**Dihydrofolate synthase/folylpolyglutamate synthase (PF3D7_1324800) in Plasmodium falciparum [Q8IE69]**

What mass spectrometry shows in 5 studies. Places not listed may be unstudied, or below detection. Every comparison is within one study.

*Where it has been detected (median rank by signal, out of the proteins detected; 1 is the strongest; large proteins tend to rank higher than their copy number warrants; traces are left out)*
* stage V gametocytes  #720 of 2300 (1 study)
* asexual blood stage (Plasmodium falciparum with Homo sapiens)  #1200 of 5900 (1 study)
* cultured cells  #1100 of 3800 (2 studies, 820 to 1300)
* cultured cells (Plasmodium falciparum with Homo sapiens)  #1300 of 2500 (1 study)
* gametocytes  #2100 of 4300 (1 study)